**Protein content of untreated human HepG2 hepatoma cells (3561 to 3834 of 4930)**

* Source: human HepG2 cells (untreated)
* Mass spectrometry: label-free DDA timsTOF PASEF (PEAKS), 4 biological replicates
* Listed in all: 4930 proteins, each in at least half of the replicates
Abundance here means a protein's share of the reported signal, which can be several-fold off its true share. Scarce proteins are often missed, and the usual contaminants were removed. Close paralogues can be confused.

* PPP2R5E (Serine/threonine-protein phosphatase 2A 56 kDa regulatory subunit epsilon isoform) [Q16537] [34 ppm]
* HSF1 (Heat shock factor protein 1) [Q00613] [34 ppm]
* SRGAP2 (SLIT-ROBO Rho GTPase-activating protein 2) [O75044] [34 ppm]
* SAMD1 (Sterile alpha motif domain-containing protein 1) [Q6SPF0] [34 ppm]
* LYRM7 (Complex III assembly factor LYRM7) [Q5U5X0] [34 ppm]
* FBXL12 (F-box/LRR-repeat protein 12) [Q9NXK8] [34 ppm]
* RSU1 (Ras suppressor protein 1) [Q15404] [34 ppm]
* BABAM2 (BRISC and BRCA1-A complex member 2) [Q9NXR7] [34 ppm]
* UNC119B (Protein unc-119 homolog B) [A6NIH7] [34 ppm]
* ARHGEF12 (Rho guanine nucleotide exchange factor 12) [Q9NZN5] [34 ppm]
* COL1A2 (Collagen alpha-2(I) chain) [P08123] [34 ppm]
* NDUFAF4 (NADH dehydrogenase [ubiquinone] 1 alpha subcomplex assembly factor 4) [Q9P032] [34 ppm]
* CCDC117 (Coiled-coil domain-containing protein 117) [Q8IWD4] [34 ppm]
* LANCL2 (LanC-like protein 2) [Q9NS86] [34 ppm]
* MIDEAS (Mitotic deacetylase-associated SANT domain protein) [Q6PJG2] [34 ppm]
* NCOR2 (Nuclear receptor corepressor 2) [Q9Y618] [34 ppm]
* ATP2A3 (Sarcoplasmic/endoplasmic reticulum calcium ATPase 3) [Q93084] [34 ppm]
* KIAA1755 (Uncharacterized protein KIAA1755) [Q5JYT7] [34 ppm]
* ARF5 (ADP-ribosylation factor 5) [P84085] [34 ppm]
* BICD1 (Protein bicaudal D homolog 1) [Q96G01] [34 ppm]
* PRKAR1B (cAMP-dependent protein kinase type I-beta regulatory subunit) [P31321] [34 ppm]
* SLAIN2 (SLAIN motif-containing protein 2) [Q9P270] [34 ppm]
* RAI1 (Retinoic acid-induced protein 1) [Q7Z5J4] [34 ppm]
* NHLRC2 (NHL repeat-containing protein 2) [Q8NBF2] [34 ppm]
* ARHGEF18 (Rho guanine nucleotide exchange factor 18) [Q6ZSZ5] [34 ppm]
* FRG1 (Protein FRG1) [Q14331] [34 ppm]
* EDC3 (Enhancer of mRNA-decapping protein 3) [Q96F86] [34 ppm]
* MTOR (Serine/threonine-protein kinase mTOR) [P42345] [34 ppm]
* PRODH2 (Hydroxyproline dehydrogenase) [Q9UF12] [34 ppm]
* PLCB1 (1-phosphatidylinositol 4,5-bisphosphate phosphodiesterase beta-1) [Q9NQ66] [34 ppm]
* SMC6 (Structural maintenance of chromosomes protein 6) [Q96SB8] [34 ppm]
* CISD1 (CDGSH iron-sulfur domain-containing protein 1) [Q9NZ45] [34 ppm]
* SPTBN2 (Spectrin beta chain, non-erythrocytic 2) [O15020] [34 ppm]
* BLOC1S3 (Biogenesis of lysosome-related organelles complex 1 subunit 3) [Q6QNY0] [34 ppm]
* LENG1 (Leukocyte receptor cluster member 1) [Q96BZ8] [34 ppm]
* SCLY (Selenocysteine lyase) [Q96I15] [34 ppm]
* SPIN1 (Spindlin-1) [Q9Y657] [34 ppm]
* DHCR7 (7-dehydrocholesterol reductase) [Q9UBM7] [34 ppm]
* MARCHF5 (E3 ubiquitin-protein ligase MARCHF5) [Q9NX47] [34 ppm]
* PHC2 (Polyhomeotic-like protein 2) [Q8IXK0] [34 ppm]
* PVR (Poliovirus receptor) [P15151] [33 ppm]
* MYO1E (Unconventional myosin-Ie) [Q12965] [33 ppm]
* H6PD (GDH/6PGL endoplasmic bifunctional protein) [O95479] [33 ppm]
* SH3PXD2A (SH3 and PX domain-containing protein 2A) [Q5TCZ1] [33 ppm]
* ERC1 (ELKS/Rab6-interacting/CAST family member 1) [Q8IUD2] [33 ppm]
* GLE1 (mRNA export factor GLE1) [Q53GS7] [33 ppm]
* CCNT2 (Cyclin-T2) [O60583] [33 ppm]
* FOXP4 (Forkhead box protein P4) [Q8IVH2] [33 ppm]
* NES (Nestin) [P48681] [33 ppm]
* TOR4A (Torsin-4A) [Q9NXH8] [33 ppm]
* SMNDC1 (Survival of motor neuron-related-splicing factor 30) [O75940] [33 ppm]
* NR3C1 (Glucocorticoid receptor) [P04150] [33 ppm]
* SGTA (Small glutamine-rich tetratricopeptide repeat-containing protein alpha) [O43765] [33 ppm]
* CCDC85C (Coiled-coil domain-containing protein 85C) [A6NKD9] [33 ppm]
* HEATR5A (HEAT repeat-containing protein 5A) [Q86XA9] [33 ppm]
* TRADD (Tumor necrosis factor receptor type 1-associated DEATH domain protein) [Q15628] [33 ppm]
* DENND4C (DENN domain-containing protein 4C) [Q5VZ89] [33 ppm]
* WASH6P (WAS protein family homolog 6) [Q9NQA3] [33 ppm]
* SERPINA3 (Alpha-1-antichymotrypsin) [P01011] [33 ppm]
* FAM234A (Protein FAM234A) [Q9H0X4] [33 ppm]
* TACC3 (Transforming acidic coiled-coil-containing protein 3) [Q9Y6A5] [33 ppm]
* INPP5D (Phosphatidylinositol 3,4,5-trisphosphate 5-phosphatase 1) [Q92835] [33 ppm]
* LLGL2 (LLGL scribble cell polarity complex component 2) [Q6P1M3] [33 ppm]
* ARHGAP5 (Rho GTPase-activating protein 5) [Q13017] [33 ppm]
* FSIP2 (Fibrous sheath-interacting protein 2) [Q5CZC0] [33 ppm]
* LZTFL1 (Leucine zipper transcription factor-like protein 1) [Q9NQ48] [33 ppm]
* SLC38A3 (Sodium-coupled neutral amino acid transporter 3) [Q99624] [33 ppm]
* ITGB5 (Integrin beta-5) [P18084] [33 ppm]
* EHD4 (EH domain-containing protein 4) [Q9H223] [33 ppm]
* MLST8 (Target of rapamycin complex subunit LST8) [Q9BVC4] [33 ppm]
* CD74 (HLA class II histocompatibility antigen gamma chain) [P04233] [33 ppm]
* ANLN (Anillin) [Q9NQW6] [33 ppm]
* ORC2 (Origin recognition complex subunit 2) [Q13416] [33 ppm]
* MRPL47 (Large ribosomal subunit protein uL29m) [Q9HD33] [33 ppm]
* ELF2 (ETS-related transcription factor Elf-2) [Q15723] [33 ppm]
* SCML2 (Sex comb on midleg-like protein 2) [Q9UQR0] [33 ppm]
* MRPS24 (Small ribosomal subunit protein uS3m) [Q96EL2] [33 ppm]
* TERF2 (Telomeric repeat-binding factor 2) [Q15554] [33 ppm]
* ZNF189 (Zinc finger protein 189) [O75820] [33 ppm]
* CUX1 (Protein CASP) [Q13948] [33 ppm]
* FBLIM1 (Filamin-binding LIM protein 1) [Q8WUP2] [33 ppm]
* RAI14 (Ankycorbin) [Q9P0K7] [33 ppm]
* PTK2 (Focal adhesion kinase 1) [Q05397] [32 ppm]
* OSBPL8 (Oxysterol-binding protein-related protein 8) [Q9BZF1] [32 ppm]
* UPF3B (Regulator of nonsense transcripts 3B) [Q9BZI7] [32 ppm]
* CLIP2 (CAP-Gly domain-containing linker protein 2) [Q9UDT6] [32 ppm]
* CWF19L1 (CWF19-like protein 1) [Q69YN2] [32 ppm]
* APP (Amyloid-beta precursor protein) [P05067] [32 ppm]
* GEMIN4 (Gem-associated protein 4) [P57678] [32 ppm]
* MLF2 (Myeloid leukemia factor 2) [Q15773] [32 ppm]
* DUS2 (tRNA-dihydrouridine(20) synthase [NAD(P)+]-like) [Q9NX74] [32 ppm]
* CDK4 (Cyclin-dependent kinase 4) [P11802] [32 ppm]
* PPHLN1 (Periphilin-1) [Q8NEY8] [32 ppm]
* MANBA (Beta-mannosidase) [O00462] [32 ppm]
* UBR2 (E3 ubiquitin-protein ligase UBR2) [Q8IWV8] [32 ppm]
* VPS33B (Vacuolar protein sorting-associated protein 33B) [Q9H267] [32 ppm]
* CORO7 (Coronin-7) [P57737] [32 ppm]
* CMTR1 (Cap-specific mRNA (nucleoside-2'-O-)-methyltransferase 1) [Q8N1G2] [32 ppm]
* METTL14 (N(6)-adenosine-methyltransferase non-catalytic subunit METTL14) [Q9HCE5] [32 ppm]
* ARHGEF16 (Rho guanine nucleotide exchange factor 16) [Q5VV41] [32 ppm]
* NOP10 (H/ACA ribonucleoprotein complex subunit 3) [Q9NPE3] [32 ppm]
* ZBTB21 (Zinc finger and BTB domain-containing protein 21) [Q9ULJ3] [32 ppm]
* COPS7A (COP9 signalosome complex subunit 7a) [Q9UBW8] [32 ppm]
* RAB11FIP1 (Rab11 family-interacting protein 1) [Q6WKZ4] [32 ppm]
* PPP4R4 (Serine/threonine-protein phosphatase 4 regulatory subunit 4) [Q6NUP7] [32 ppm]
* MEN1 (Menin) [O00255] [32 ppm]
* PAWR (PRKC apoptosis WT1 regulator protein) [Q96IZ0] [32 ppm]
* TCF20 (Transcription factor 20) [Q9UGU0] [32 ppm]
* GSK3A (Glycogen synthase kinase-3 alpha) [P49840] [32 ppm]
* BOLA3 (BolA-like protein 3) [Q53S33] [32 ppm]
* LONP2 (Lon protease homolog 2, peroxisomal) [Q86WA8] [32 ppm]
* CFDP1 (Craniofacial development protein 1) [Q9UEE9] [32 ppm]
* MRPL43 (Large ribosomal subunit protein mL43) [Q8N983] [32 ppm]
* CDCA8 (Borealin) [Q53HL2] [32 ppm]
* TRMT5 (tRNA (guanine(37)-N(1))-methyltransferase) [Q32P41] [32 ppm]
* LSM6 (U6 snRNA-associated Sm-like protein LSm6) [P62312] [32 ppm]
* CIC (Protein capicua homolog) [Q96RK0] [32 ppm]
* ZMYM2 (Zinc finger MYM-type protein 2) [Q9UBW7] [32 ppm]
* TRIM26 (Tripartite motif-containing protein 26) [Q12899] [32 ppm]
* PDZD11 (PDZ domain-containing protein 11) [Q5EBL8] [32 ppm]
* CIAO2B (Cytosolic iron-sulfur assembly component 2B) [Q9Y3D0] [32 ppm]
* ATF2 (Cyclic AMP-dependent transcription factor ATF-2) [P15336] [32 ppm]
* NAV2 (Neuron navigator 2) [Q8IVL1] [32 ppm]
* URB1 (Nucleolar pre-ribosomal-associated protein 1) [O60287] [32 ppm]
* AP3M1 (AP-3 complex subunit mu-1) [Q9Y2T2] [32 ppm]
* ATAD1 (Outer mitochondrial transmembrane helix translocase) [Q8NBU5] [32 ppm]
* NQO2 (Ribosyldihydronicotinamide dehydrogenase [quinone]) [P16083] [32 ppm]
* ABRAXAS2 (BRISC complex subunit Abraxas 2) [Q15018] [32 ppm]
* NOC3L (Nucleolar complex protein 3 homolog) [Q8WTT2] [32 ppm]
* UQCC2 (Ubiquinol-cytochrome c reductase complex assembly factor 2) [Q9BRT2] [32 ppm]
* CWF19L2 (CWF19-like protein 2) [Q2TBE0] [31 ppm]
* PEX13 (Peroxisomal membrane protein PEX13) [Q92968] [31 ppm]
* NUSAP1 (Nucleolar and spindle-associated protein 1) [Q9BXS6] [31 ppm]
* CDCA5 (Sororin) [Q96FF9] [31 ppm]
* CHMP3 (Charged multivesicular body protein 3) [Q9Y3E7] [31 ppm]
* UNC93B1 (Protein unc-93 homolog B1) [Q9H1C4] [31 ppm]
* RMDN1 (Regulator of microtubule dynamics protein 1) [Q96DB5] [31 ppm]
* NDUFA5 (NADH dehydrogenase [ubiquinone] 1 alpha subcomplex subunit 5) [Q16718] [31 ppm]
* MYD88 (Myeloid differentiation primary response protein MyD88) [Q99836] [31 ppm]
* WASL (Actin nucleation-promoting factor WASL) [O00401] [31 ppm]
* ARNT (Aryl hydrocarbon receptor nuclear translocator) [P27540] [31 ppm]
* DFFB (DNA fragmentation factor subunit beta) [O76075] [31 ppm]
* TTC28 (Tetratricopeptide repeat protein 28) [Q96AY4] [31 ppm]
* MPRIP (Myosin phosphatase Rho-interacting protein) [Q6WCQ1] [31 ppm]
* SOAT1 (Sterol O-acyltransferase 1) [P35610] [31 ppm]
* ANKLE2 (Ankyrin repeat and LEM domain-containing protein 2) [Q86XL3] [31 ppm]
* CBLL1 (E3 ubiquitin-protein ligase Hakai) [Q75N03] [31 ppm]
* TOR1B (Torsin-1B) [O14657] [31 ppm]
* SLC12A4 (Solute carrier family 12 member 4) [Q9UP95] [31 ppm]
* CUL7 (Cullin-7) [Q14999] [31 ppm]
* CFAP20 (Cilia- and flagella-associated protein 20) [Q9Y6A4] [31 ppm]
* NXN (Nucleoredoxin) [Q6DKJ4] [31 ppm]
* WDR59 (GATOR2 complex protein WDR59) [Q6PJI9] [31 ppm]
* ARHGEF10L (Rho guanine nucleotide exchange factor 10-like protein) [Q9HCE6] [31 ppm]
* ATRIP (ATR-interacting protein) [Q8WXE1] [31 ppm]
* MTA3 (Metastasis-associated protein MTA3) [Q9BTC8] [31 ppm]
* SLC12A2 (Solute carrier family 12 member 2) [P55011] [31 ppm]
* SDR39U1 (Epimerase family protein SDR39U1) [Q9NRG7] [31 ppm]
* NCOA3 (Nuclear receptor coactivator 3) [Q9Y6Q9] [31 ppm]
* CENPH (Centromere protein H) [Q9H3R5] [31 ppm]
* VPS11 (Vacuolar protein sorting-associated protein 11 homolog) [Q9H270] [31 ppm]
* UTP11 (Probable U3 small nucleolar RNA-associated protein 11) [Q9Y3A2] [31 ppm]
* SCARB1 (Scavenger receptor class B member 1) [Q8WTV0] [31 ppm]
* RALGAPB (Ral GTPase-activating protein subunit beta) [Q86X10] [31 ppm]
* ECHDC1 (Ethylmalonyl-CoA decarboxylase) [Q9NTX5] [31 ppm]
* SUGCT (Succinyl-CoA:glutarate CoA-transferase) [Q9HAC7] [31 ppm]
* CEP170B (Centrosomal protein of 170 kDa protein B) [Q9Y4F5] [31 ppm]
* DCAF7 (DDB1- and CUL4-associated factor 7) [P61962] [31 ppm]
* FIS1 (Mitochondrial fission 1 protein) [Q9Y3D6] [31 ppm]
* KEAP1 (Kelch-like ECH-associated protein 1) [Q14145] [30 ppm]
* POLR3E (DNA-directed RNA polymerase III subunit RPC5) [Q9NVU0] [30 ppm]
* RALGAPA1 (Ral GTPase-activating protein subunit alpha-1) [Q6GYQ0] [30 ppm]
* SDC4 (Syndecan-4) [P31431] [30 ppm]
* SLU7 (Pre-mRNA-splicing factor SLU7) [O95391] [30 ppm]
* PSMG2 (Proteasome assembly chaperone 2) [Q969U7] [30 ppm]
* MICALL1 (MICAL-like protein 1) [Q8N3F8] [30 ppm]
* NAXE (NAD(P)H-hydrate epimerase) [Q8NCW5] [30 ppm]
* CRYBG3 (Very large A-kinase anchor protein) [Q68DQ2] [30 ppm]
* ASS1 (Argininosuccinate synthase) [P00966] [30 ppm]
* STAT2 (Signal transducer and activator of transcription 2) [P52630] [30 ppm]
* ZMYM3 (Zinc finger MYM-type protein 3) [Q14202] [30 ppm]
* SCO1 (Protein SCO1 homolog, mitochondrial) [O75880] [30 ppm]
* PHACTR2 (Phosphatase and actin regulator 2) [O75167] [30 ppm]
* NCDN (Neurochondrin) [Q9UBB6] [30 ppm]
* PHKG2 (Phosphorylase b kinase gamma catalytic chain, liver/testis isoform) [P15735] [30 ppm]
* UTP25 (U3 small nucleolar RNA-associated protein 25 homolog) [Q68CQ4] [30 ppm]
* EZH2 (Histone-lysine N-methyltransferase EZH2) [Q15910] [30 ppm]
* CHMP7 (Charged multivesicular body protein 7) [Q8WUX9] [30 ppm]
* TXNRD2 (Thioredoxin reductase 2, mitochondrial) [Q9NNW7] [30 ppm]
* PRG3 (Proteoglycan 3) [Q9Y2Y8] [30 ppm]
* APTX (Aprataxin) [Q7Z2E3] [30 ppm]
* DGKQ (Diacylglycerol kinase theta) [P52824] [30 ppm]
* CERS2 (Ceramide synthase 2) [Q96G23] [30 ppm]
* S100A13 (Protein S100-A13) [Q99584] [30 ppm]
* BACC1 (BPTF-associated chromatin complex component 1) [Q8IXM2] [30 ppm]
* GPALPP1 (GPALPP motifs-containing protein 1) [Q8IXQ4] [30 ppm]
* MOB4 (MOB-like protein phocein) [Q9Y3A3] [30 ppm]
* ZNF24 (Zinc finger protein 24) [P17028] [30 ppm]
* EFL1 (Elongation factor-like GTPase 1) [Q7Z2Z2] [30 ppm]
* SAC3D1 (SAC3 domain-containing protein 1) [A6NKF1] [30 ppm]
* PIGG (GPI ethanolamine phosphate transferase 2, catalytic subunit) [Q5H8A4] [30 ppm]
* COLGALT2 (Procollagen galactosyltransferase 2) [Q8IYK4] [30 ppm]
* SCPEP1 (Retinoid-inducible serine carboxypeptidase) [Q9HB40] [30 ppm]
* SKIC2 (Superkiller complex protein 2) [Q15477] [30 ppm]
* IFRD2 (Interferon-related developmental regulator 2) [Q12894] [30 ppm]
* LANCL1 (Glutathione S-transferase LANCL1) [O43813] [30 ppm]
* TGFBI (Transforming growth factor-beta-induced protein ig-h3) [Q15582] [30 ppm]
* ATOX1 (Copper transport protein ATOX1) [O00244] [30 ppm]
* ARRB1 (Beta-arrestin-1) [P49407] [30 ppm]
* TSKU (Tsukushi) [Q8WUA8] [30 ppm]
* SERPINF1 (Pigment epithelium-derived factor) [P36955] [30 ppm]
* EXOC6B (Exocyst complex component 6B) [Q9Y2D4] [30 ppm]
* TMA16 (Translation machinery-associated protein 16) [Q96EY4] [30 ppm]
* STAU2 (Double-stranded RNA-binding protein Staufen homolog 2) [Q9NUL3] [29 ppm]
* NCOR1 (Nuclear receptor corepressor 1) [O75376] [29 ppm]
* MCM3AP (Germinal-center associated nuclear protein) [O60318] [29 ppm]
* NHSL1 (NHS-like protein 1) [Q5SYE7] [29 ppm]
* CCDC88C (Protein Daple) [Q9P219] [29 ppm]
* SUOX (Sulfite oxidase, mitochondrial) [P51687] [29 ppm]
* GCFC2 (Intron Large complex component GCFC2) [P16383] [29 ppm]
* TM9SF3 (Transmembrane 9 superfamily member 3) [Q9HD45] [29 ppm]
* CUL2 (Cullin-2) [Q13617] [29 ppm]
* CDK5 (Cyclin-dependent kinase 5) [Q00535] [29 ppm]
* PARD6B (Partitioning defective 6 homolog beta) [Q9BYG5] [29 ppm]
* NLRX1 (NLR family member X1) [Q86UT6] [29 ppm]
* LIN7C (Protein lin-7 homolog C) [Q9NUP9] [29 ppm]
* EPS8L3 (Epidermal growth factor receptor kinase substrate 8-like protein 3) [Q8TE67] [29 ppm]
* FILIP1L (Filamin A-interacting protein 1-like) [Q4L180] [29 ppm]
* TLE1 (Transducin-like enhancer protein 1) [Q04724] [29 ppm]
* IQSEC1 (IQ motif and SEC7 domain-containing protein 1) [Q6DN90] [29 ppm]
* NDUFA4 (Cytochrome c oxidase subunit NDUFA4) [O00483] [29 ppm]
* CDC42BPB (Serine/threonine-protein kinase MRCK beta) [Q9Y5S2] [29 ppm]
* DAXX (Death domain-associated protein 6) [Q9UER7] [29 ppm]
* ANKZF1 (tRNA endonuclease ANKZF1) [Q9H8Y5] [29 ppm]
* VRK2 (Serine/threonine-protein kinase VRK2) [Q86Y07] [29 ppm]
* SREBF2 (Sterol regulatory element-binding protein 2) [Q12772] [29 ppm]
* SOX13 (Transcription factor SOX-13) [Q9UN79] [29 ppm]
* KPNA1 (Importin subunit alpha-5) [P52294] [29 ppm]
* ZDHHC5 (Palmitoyltransferase ZDHHC5) [Q9C0B5] [29 ppm]
* ITM2B (Integral membrane protein 2B) [Q9Y287] [29 ppm]
* TBRG4 (FAST kinase domain-containing protein 4) [Q969Z0] [29 ppm]
* NADSYN1 (Glutamine-dependent NAD(+) synthetase) [Q6IA69] [29 ppm]
* NCBP2 (Nuclear cap-binding protein subunit 2) [P52298] [29 ppm]
* MAPKAPK3 (MAP kinase-activated protein kinase 3) [Q16644] [29 ppm]
* RPUSD3 (Mitochondrial mRNA pseudouridine synthase RPUSD3) [Q6P087] [29 ppm]
* NECTIN2 (Nectin-2) [Q92692] [29 ppm]
* FMC1 (Protein FMC1 homolog) [Q96HJ9] [29 ppm]
* REPS1 (RalBP1-associated Eps domain-containing protein 1) [Q96D71] [29 ppm]
* ARHGEF2 (Rho guanine nucleotide exchange factor 2) [Q92974] [29 ppm]
* MTX3 (Metaxin-3) [Q5HYI7] [29 ppm]
* EPM2AIP1 (EPM2A-interacting protein 1) [Q7L775] [29 ppm]
* SLC12A9 (Solute carrier family 12 member 9) [Q9BXP2] [29 ppm]
* ERCC5 (DNA excision repair protein ERCC-5) [P28715] [29 ppm]
* USP15 (Ubiquitin carboxyl-terminal hydrolase 15) [Q9Y4E8] [29 ppm]
* EYA3 (Protein phosphatase EYA3) [Q99504] [29 ppm]
* SURF6 (Surfeit locus protein 6) [O75683] [29 ppm]
* GNL3L (Guanine nucleotide-binding protein-like 3-like protein) [Q9NVN8] [29 ppm]
* ATRN (Attractin) [O75882] [29 ppm]
* MTA1 (Metastasis-associated protein MTA1) [Q13330] [29 ppm]
* SEC61B (Protein transport protein Sec61 subunit beta) [P60468] [29 ppm]
* NAT14 (Probable N-acetyltransferase 14) [Q8WUY8] [29 ppm]
* TAB2 (TGF-beta-activated kinase 1 and MAP3K7-binding protein 2) [Q9NYJ8] [29 ppm]
* RUSF1 (RUS family member 1) [Q96GQ5] [29 ppm]
* TAF7 (Transcription initiation factor TFIID subunit 7) [Q15545] [29 ppm]
* NCOA6 (Nuclear receptor coactivator 6) [Q14686] [28 ppm]
* NAA30 (N-alpha-acetyltransferase 30) [Q147X3] [28 ppm]
* PRPSAP2 (Phosphoribosyl pyrophosphate synthase-associated protein 2) [O60256] [28 ppm]
* USH2A (Usherin) [O75445] [28 ppm]
* ZNF318 (Zinc finger protein 318) [Q5VUA4] [28 ppm]
* BAG5 (BAG family molecular chaperone regulator 5) [Q9UL15] [28 ppm]
* AFMID (Kynurenine formamidase) [Q63HM1] [28 ppm]
* NUDT9 (ADP-ribose pyrophosphatase, mitochondrial) [Q9BW91] [28 ppm]
* ERF (ETS domain-containing transcription factor ERF) [P50548] [28 ppm]
* KTI12 (Protein KTI12 homolog) [Q96EK9] [28 ppm]